**glmS (Glutamine--fructose-6-phosphate aminotransferase [isomerizing]) in Clostridioides difficile**

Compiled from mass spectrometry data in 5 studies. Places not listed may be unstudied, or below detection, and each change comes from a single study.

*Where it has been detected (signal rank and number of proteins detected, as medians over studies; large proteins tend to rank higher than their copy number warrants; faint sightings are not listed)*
spores  no. 61 of 1100 (1 study)
cultured cells (Clostridioides difficile with Agathobacter rectalis)  no. 110 of 1700 (1 study)
cultured cells  no. 130 of 1600 (3 studies, 120 to 210)

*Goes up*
co-culture with Agathobacter rectalis vs mono-culture [Clostridioides difficile 630 grown anaerobically in mGAM medium]: 2.2-fold (n=4)

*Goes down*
spores vs vegetative cells [spores of Clostridioides difficile 630 vs vegetative cells of Clostridioides difficile 630 grown in culture]: 4.2-fold (n=3)